# MED18 (Mediator of RNA polymerase II transcription subunit 18), Gallus gallus

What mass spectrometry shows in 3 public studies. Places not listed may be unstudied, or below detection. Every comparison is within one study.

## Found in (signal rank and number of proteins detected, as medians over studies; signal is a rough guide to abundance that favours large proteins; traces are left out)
- bursa of Fabricius (Gallus gallus with Reticuloendotheliosis virus) [rank 3300 of 5600 (1 study)]
- DT40 cells [rank 3500 of 6100 (1 study)]
- chondrogenic micromass culture [rank 3800 of 5900 (1 study)]

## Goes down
- chondrogenic micromass cultures from chicken embryonic limb bud chondroprogenitor cells | day 15 vs day 1 of chondrogenic culture | quantified only in Day 1 (n=3)
- chondrogenic micromass cultures from chicken embryonic limb bud chondroprogenitor cells | day 6 vs day 1 of chondrogenic culture | 2.3-fold (n=3)